## Mus musculus Tmem39b (Transmembrane protein 39B)

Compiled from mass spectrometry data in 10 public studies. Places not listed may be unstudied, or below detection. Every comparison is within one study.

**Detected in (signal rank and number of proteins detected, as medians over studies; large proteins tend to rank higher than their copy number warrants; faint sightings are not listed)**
γδT17 cells | #990 of 6100 (1 study)
spinal cord macrophages | #4900 of 8400 (1 study)
microglia | #5100 of 8500 (2 studies, 4300 to 6000)

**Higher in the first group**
primary B cells from mouse lymph nodes; activated vs naive: 3.4x (n=3)
CD19+ B cells sorted from lymph nodes of adult C57BL/6 mice; LPS and IL-4 (24 h) vs naive: 3x (n=3)
B cells purified from lymph nodes of adult C57BL/6 mice; anti-CD40 (40 h) vs naive: 2.6x (n=3)
B cells purified from lymph nodes of adult C57BL/6 mice; anti-CD40 + IL-4 (40 h) vs naive: 4.2x (n=3)
B cells purified from lymph nodes of adult C57BL/6 mice; anti-IgM (40 h) vs naive: 3.8x (n=3)
B cells purified from lymph nodes of adult C57BL/6 mice; anti-IgM + anti-CD40 (40 h) vs naive: 4.5x (n=3); this study has 2 more such comparisons
primary CD4+ T cells from mice transduced with an empty vector; CD3/CD28 activation for 24 h vs non-stimulated, empty vector: 1.7x (n=4)
primary CD4+ T cells from mice transduced with an empty vector; CD3/CD28 activation for 48 h vs non-stimulated, empty vector: 1.8x (n=4)
CD8+ T cells from wild-type mice; CD3/CD28 stimulation for 48 h vs not stimulated, Foxk1 knockout: 1.8x (n=4)
EpCAM+ colonic epithelial cells sorted from distal colon of C57BL/6 mice; wild-type C. rodentium-attached cells (6 dpi) vs uninfected: 1.4x (n=3)
EpCAM+ colonic epithelial cells sorted from distal colon of C57BL/6 mice; CRM12 C. rodentium-attached cells (6 dpi) vs uninfected: 1.4x (n=3)
mouse embryonic fibroblasts and early iPSC colonies during reprogramming with Yamanaka factors; CYLD-deficient vs wild-type, day 4 of reprogramming: 2x (n=3)

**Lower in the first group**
mouse CCE embryonic stem cells; catalytic-mutant LSD1 (A540E/K662A) rescue vs Lsd1 knockout: 1.3x (n=4)
mouse MBEC4 brain microvascular endothelial cells; low arginine vs normal arginine medium, both with GCN2iB: 1.6x (n=3)